Homo sapiens SPTBN4 Spectrin beta chain, non-erythrocytic 4 [Q9H254]

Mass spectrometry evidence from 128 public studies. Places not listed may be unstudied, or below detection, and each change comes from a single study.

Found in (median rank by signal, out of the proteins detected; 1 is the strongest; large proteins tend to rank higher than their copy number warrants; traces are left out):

• CA1 region of hippocampus: no. 170 of 5300 (1 study)
• placenta: no. 170 of 2500 (1 study)
• tumor interstitial fluid: no. 160 of 2200 (1 study)
• prefrontal cortex: no. 360 of 8500 (1 study)
• metastatic pancreatic ductal adenocarcinoma tumor: no. 380 of 7000 (1 study)
• adrenal gland: no. 330 of 3600 (1 study)
• perirhinal cortex: no. 480 of 4900 (1 study)
• entorhinal cortex: no. 500 of 4800 (1 study)
• liver spheroids: no. 630 of 5900 (1 study)
• liver microtissues: no. 410 of 1300 (1 study)
• endometrium: no. 730 of 4000 (1 study)
• white matter: no. 600 of 2600 (5 studies, 370 to 2100)
• appendix: no. 560 of 2000 (1 study)
• urinary bladder: no. 900 of 4600 (1 study)
• hippocampus: no. 920 of 4200 (3 studies, 500 to 1100)
• SEM cells: no. 1300 of 8100 (1 study)
• kidney organoids: no. 930 of 4200 (1 study)
• anus: no. 770 of 2600 (1 study)
• MO3.13 cells: no. 700 of 1800 (2 studies, 690 to 720)
• hCMEC/D3 cells: no. 940 of 3200 (1 study)
• fibroblasts (Homo sapiens with Human betaherpesvirus 5): no. 1500 of 6900 (1 study)
• pluripotent stem cell-derived neurons: no. 1100 of 4100 (1 study)
• parietal cortex: no. 1100 of 3700 (1 study)
• Caki-2 cells: no. 550 of 910 (1 study)
• prostate: no. 930 of 2500 (2 studies, 570 to 1300)
• valve interstitial cells: no. 1600 of 7600 (1 study)
• brain: no. 1200 of 3800 (7 studies, 37 to 2800)
• seminal vesicle: no. 840 of 1800 (1 study)
• cerebral cortex: no. 1500 of 5500 (5 studies, 790 to 3000)
• occipital cortex: no. 1300 of 3800 (1 study)
• temporal cortex: no. 1400 of 4800 (2 studies, 1200 to 1600)
• HFFF-TERT fibroblasts: no. 1700 of 6900 (2 studies, 1400 to 2000)
• tonsil: no. 1000 of 2200 (1 study)
• HFFF-TERT fibroblasts (Homo sapiens with Vaccinia virus): no. 1800 of 6900 (2 studies, 1500 to 2100)
• fibroblasts: no. 1800 of 7000 (2 studies, 1300 to 2400)
• KCNR cells: no. 2100 of 8700 (1 study)
• HFFF-TERT fibroblasts (Homo sapiens with human cytomegalovirus): no. 1800 of 5800 (1 study)
• Mast97 cells: no. 2200 of 8700 (1 study)
• frontal cortex: no. 1500 of 3700 (3 studies, 1400 to 2400)
• MAST109 cells: no. 2200 of 8700 (1 study)
• skeletal muscle: no. 1700 of 4900 (2 studies, 1200 to 2200)
• lymph node: no. 1100 of 2000 (1 study)
• COR-L24 cells: no. 2300 of 8500 (1 study)
• low-grade serous ovarian carcinoma cell lines: no. 1800 of 5500 (1 study)
• hippocampal graft (Homo sapiens with Mus musculus): no. 2200 of 7600 (1 study)
• D283 Med cells: no. 2500 of 9600 (1 study)
• Purkinje cells: no. 1500 of 3400 (1 study)
• THP-1 macrophages: no. 1800 of 4800 (2 studies, 560 to 3100)
• renal proximal tubular epithelial cells (Homo sapiens with BK polyomavirus): no. 2300 of 7500 (1 study)
• renal proximal tubular epithelial cells: no. 2300 of 7500 (1 study)
• temporal lobe: no. 1600 of 3800 (1 study)
• thyroid: no. 1300 of 2200 (1 study)
• glomeruli: no. 1100 of 1600 (1 study)
• urothelial cells: no. 2400 of 7500 (1 study)
• substantia nigra: no. 1900 of 5000 (2 studies, 1900 to 2000)
• fibroblasts (Homo sapiens with human cytomegalovirus): no. 2300 of 6600 (1 study)
• sensorimotor cortex: no. 1600 of 3200 (1 study)
• induced neurons: no. 2500 of 7800 (2 studies, 660 to 4300)
• fibroblasts (Homo sapiens with Murine respirovirus): no. 2500 of 7300 (1 study)
• urothelial cells (Homo sapiens with BK polyomavirus): no. 2500 of 7500 (1 study)
• BeWo b30 cells: no. 1700 of 3400 (1 study)
• cerebral organoids: no. 1900 of 4100 (2 studies, 200 to 3600)
• cerebellum: no. 1900 of 3700 (5 studies, 1200 to 2200)
• middle temporal gyrus: no. 1700 of 3200 (1 study)
• BT-549 cells: no. 2100 of 4800 (1 study)
• medulla oblongata: no. 1700 of 2900 (1 study)
• HLE-B3 cells: no. 2200 of 4600 (1 study)
• HaCaT cells: no. 2400 of 5800 (1 study)
• high-grade glioma: no. 2200 of 4600 (1 study)
• dentate gyrus: no. 2300 of 4900 (1 study)
• HaCaT cells (Homo sapiens with Human alphaherpesvirus 1): no. 2500 of 5800 (1 study)
• aortic smooth muscle cells: no. 2400 of 5300 (1 study)
• ovary: no. 1600 of 2300 (1 study)
• HFFF-TERT fibroblasts (Homo sapiens with Human betaherpesvirus 5): no. 2800 of 7000 (2 studies, 2500 to 3000)
• motor cortex: no. 1900 of 3000 (1 study)
• cortical organoids: no. 2700 of 6100 (1 study)
• T47D cells: no. 2700 of 5900 (3 studies, 2400 to 4300)
• THP-1 macrophages (Homo sapiens with Vaccinia virus): no. 3000 of 7200 (1 study)
• trophectoderm-like cells: no. 3500 of 8600 (1 study)
• gastric cancer cell lines: no. 3300 of 7500 (1 study)
• pancreatic neuroendocrine neoplasm: no. 3300 of 7000 (1 study)
• brainstem: no. 2500 of 4000 (1 study)
• midbrain organoids: no. 3200 of 6300 (1 study)
• monocyte-derived mature dendritic cells (Homo sapiens with Human alphaherpesvirus 1): no. 2600 of 3900 (1 study)
• glioblastoma: no. 2700 of 4300 (2 studies, 1100 to 4300)
• mature monocyte-derived dendritic cells (Homo sapiens with human herpesvirus 1): no. 2600 of 3800 (1 study)
• OV81.2 cells: no. 3600 of 7200 (1 study)
• pancreatic stroma: no. 3300 of 5300 (1 study)
• VL-17A cells: no. 3600 of 6100 (1 study)
• Merkel cell carcinoma xenograft tumor (Homo sapiens with Mus musculus): no. 4800 of 11000 (1 study)
• MRC-5 cells: no. 3600 of 5900 (1 study)
• pancreatic tumor: no. 4100 of 7600 (1 study)
• MRC-5 cells (Homo sapiens with Simian adenovirus Y25 with Severe acute respiratory syndrome coronavirus 2): no. 3600 of 5900 (1 study)
• mesenchymal stem cells: no. 4100 of 7500 (1 study)
• melanoma: no. 4100 of 7300 (1 study)
• kidney tubulointerstitium: no. 4000 of 6800 (1 study)
• medulloblastoma tumor: no. 4600 of 8300 (1 study)
• luminal progenitor cells: no. 3800 of 5800 (1 study)
• iPSC-derived retinal pigment epithelium: no. 4400 of 7600 (1 study)
• medulloblastoma: no. 4600 of 7700 (2 studies, 4500 to 4600)
• MV4-11 cells: no. 4000 of 6000 (2 studies, 1700 to 6400)
• Jurkat cells: no. 4800 of 7800 (2 studies, 4200 to 5500)
• 1BR3-hTERT cells: no. 5100 of 7400 (1 study)
• mammary xenograft tumor (Homo sapiens with Mus musculus): no. 5400 of 8100 (1 study)

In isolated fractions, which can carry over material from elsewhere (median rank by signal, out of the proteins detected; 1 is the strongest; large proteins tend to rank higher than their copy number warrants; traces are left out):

• middle frontal gyrus, membranes: no. 150 of 1700 (1 study)
• OVCAR-8 cells, cell surface: no. 170 of 1300 (1 study)
• brain white matter, myelin: no. 330 of 4600 (1 study)
• angular gyrus, sarkosyl-insoluble fraction: no. 430 of 7500 (1 study)
• cerebral cortex, synaptoneurosomes: no. 370 of 5400 (1 study)
• cerebral cortex, insoluble fraction: no. 180 of 1200 (1 study)
• brain, sarkosyl-insoluble fraction: no. 290 of 2500 (1 study)
• MRC-5 cells, membranes: no. 220 of 870 (1 study)
• K562 cells, lysosomal insoluble fraction: no. 810 of 3600 (1 study)
• spinal cord, synaptoneurosomes: no. 1100 of 5500 (1 study)
• K562 cells, lysosomes: no. 960 of 3700 (1 study)
• fibroblasts, cytosol (Homo sapiens with Murine respirovirus): no. 1200 of 5900 (1 study)
• fibroblasts, cytosol: no. 1400 of 6100 (1 study)
• cerebral cortex, microvessels: no. 1600 of 6100 (1 study)

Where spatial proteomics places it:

• mitochondrion (UniProt gives cytoplasm and cytoskeleton): NCI-H1568 cells
• plasma membrane (UniProt gives cytoplasm and cytoskeleton): iNeurons

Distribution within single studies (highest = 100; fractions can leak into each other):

• biliary tract cancer cell lines 100, thyroid cancer cells 95, pancreas cancer cell lines 81, kidney cancer cell lines 80, down to autonomic ganglia cancer cell lines 27
• SH-4 cells 100, RPMI-7951 cells 72, SK-MEL-3 cells 38, SK-MEL-1 cells 23, down to A375 cells 6
• COR-L24 cells 100, TT cells 13, KYSE-270 cells 6, SU.86.86 cells 4
• fractions of MDA-MB-231 cells: motile vesicles 100, blebbisomes 47, large extracellular vesicles 10

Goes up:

• 10-week cortical organoids differentiated from human induced pluripotent stem cells vs human induced pluripotent stem cells (UCLiOO017-A-1 line); cortical organoids (IDMA medium) vs undifferentiated iPSCs: quantified only in IDMA organoid (n=3)
• 10-week cortical organoids differentiated from human induced pluripotent stem cells vs human induced pluripotent stem cells (UCLiOO017-A-1 line); cortical organoids (BrainPhys medium) vs undifferentiated iPSCs: quantified only in BrainPhys organoid (n=3)
• human HCT-116 colon cancer cells; CB039 (24 h) vs DMSO: 1.6× (n=4)
• human HFFF-TERT fibroblasts, cell-surface glycoprotein enrichment; vaccinia virus infection (18 h) vs mock: 2× (n=2)
• H9 human embryonic stem cells differentiating into induced neurons by NGN2 induction; day 1 vs day 0 of neuronal differentiation: 2.2× (n=2)
• H9 human embryonic stem cells differentiating into induced neurons by NGN2 induction; day 2 vs day 0 of neuronal differentiation: 3.1× (n=2)
• H9 human embryonic stem cells differentiating into induced neurons by NGN2 induction; day 4 vs day 0 of neuronal differentiation: 3.2× (n=2)
• H9 human embryonic stem cells differentiating into induced neurons by NGN2 induction; day 6 vs day 0 of neuronal differentiation: 3.8× (n=2); this study has 3 more such comparisons
• human iPSC-derived cells carrying doxycycline-inducible NGN2, cultured feeder-free; day 7 of neuronal induction vs undifferentiated iPSCs: quantified only in Day 7 neurons (n=3)
• human iPSC-derived cells carrying doxycycline-inducible NGN2, cultured feeder-free; day 14 of neuronal induction vs undifferentiated iPSCs: quantified only in Day 14 neurons (n=3)
• human NGN3-inducible iPSC-derived neurons (NGN3m line) differentiated in culture; day 5 vs day 0 of doxycycline-induced NGN3 differentiation: quantified only in Day 5 (n=3)
• human NGN3-inducible iPSC-derived neurons (NGN3m line) differentiated in culture; day 5 vs day 3 of doxycycline-induced NGN3 differentiation: quantified only in Day 5 (n=3)
• lysosomes isolated by Lyso-IP from human K562 CRISPRi cells (total lysosomal extract); MYLIP knockdown vs non-targeting control: 1.4× (n=3)
• human SH-SY5Y neuroblastoma cells; differentiation for 10 days vs undifferentiated, wild type: quantified only in WT differentiated 10 (n=3)

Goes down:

• human A375 melanoma cells; gemcitabine (20 nM, 24 h) vs untreated: 2.3× (n=3)
• primary B cells isolated from human peripheral blood and cultured; EBV infection (2 days) vs uninfected: 2× (n=3)
• primary B cells isolated from human peripheral blood and cultured; EBV infection (4 days) vs uninfected: 2× (n=3)
• primary B cells isolated from human peripheral blood and cultured; EBV infection (7 days) vs uninfected: 1.9× (n=3)
• primary B cells isolated from human peripheral blood and cultured; EBV infection (14 days) vs uninfected: 1.6× (n=3)
• cultured human cells (FamC set); Torin plus CK2 inhibitor vs Torin alone: 1.5× (n=4)
• cultured human cells (FamC set); Torin plus ATR inhibitor vs Torin alone: 1.7× (n=4)
• secreted proteins in conditioned medium of cultured human cells; STM METTL3 inhibitor vs DMSO: 2.3× (n=4)
• human induced pluripotent stem cells 201B7 vs human dermal fibroblasts HDF1388 in culture; iPSC 201B7 vs parental dermal fibroblasts: quantified only in Fibroblasts (n=3)
• human iPSC-derived (KOLF2.1J) neurons differentiated for 21 days; HSV-1 (MOI 0.1, 5 days) vs mock infection: 1.8× (n=3)
• human iPSC-derived (KOLF2.1J) neurons differentiated for 21 days; HSV-1 (MOI 1, 5 days) vs mock infection: 1.8× (n=3)
• human iPSC-derived (KOLF2.1J) neurons differentiated for 21 days; HSV-1 (MOI 5, 5 days) vs mock infection: 2.2× (n=3)
• lysosomes isolated by Lyso-IP from human K562 CRISPRi cells (total lysosomal extract); ATP6V1E1 knockdown vs non-targeting control: 2.9× (n=3)
• human MCF7 breast cancer cells; long-term estrogen-deprived (LTED) vs parental, both serum-starved and unstimulated: quantified only in parental 0 min (n=3)
• human naive pluripotent stem cells differentiated in 2D culture toward trophectoderm; 2% DMSO vs N2B27 medium without DMSO: 1.8×
• human U251 glioblastoma cells under continuous temozolomide treatment; temozolomide for 6 days vs untreated: 2.7× (n=5)

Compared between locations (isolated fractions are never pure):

• cortical brain tissue of healthy adult humans; isolated cerebral vessels vs bulk cortical tissue: 2.1× lower (n=4)
• extracellular vesicles from human MDA-MB-231 breast cancer cells; MoVes vs small EVs: quantified only in MoVes (n=3)
• laser-microdissected formalin-fixed post-mortem human brain tissue; white matter vs cortex in control brain: 1.7× higher (n=3)

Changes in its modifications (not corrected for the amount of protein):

• S2400 phosphorylation (Q9H254): human cardiac myocytes (HCM) in culture; 10% serum (10 min) vs untreated: 2.4× higher (n=4)
• T2282 phosphorylation (Q9H254): human MIA PaCa-2 cells; 10% serum (10 min) vs untreated: 5.4× higher (n=4)